## RPS6KA1, Ribosomal protein S6 kinase in Sus scrofa

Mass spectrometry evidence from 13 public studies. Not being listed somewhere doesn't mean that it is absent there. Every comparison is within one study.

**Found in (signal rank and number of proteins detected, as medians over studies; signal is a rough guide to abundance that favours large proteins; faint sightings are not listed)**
oocytes | rank 390 of 1700 (1 study)
stomach pylorus | rank 750 of 3000 (1 study)
cecum | rank 840 of 3500 (1 study)
lung | rank 1100 of 6100 (1 study)
proximal colon | rank 920 of 3500 (1 study)
duodenum | rank 940 of 3500 (1 study)
airway leukocytes | rank 870 of 2400 (1 study)
distal colon | rank 1300 of 3200 (1 study)
jejunum | rank 1400 of 3500 (1 study)
endometrium | rank 2100 of 5100 (1 study)
pancreatic ductal organoids | rank 2700 of 8300 (1 study)
anterior pituitary cells | rank 2500 of 6400 (1 study)
cerebral cortex | rank 2200 of 4600 (1 study)
lung lower lobe | rank 1900 of 3200 (1 study)
stomach fundus | rank 1700 of 2400 (1 study)
ileum | rank 2000 of 3300 (1 study)
lung | rank 2700 of 4600 (1 study)
pituitary gland | rank 3400 of 6400 (1 study)
liver | rank 3400 of 5600 (1 study)
pancreas | rank 3800 of 6000 (1 study)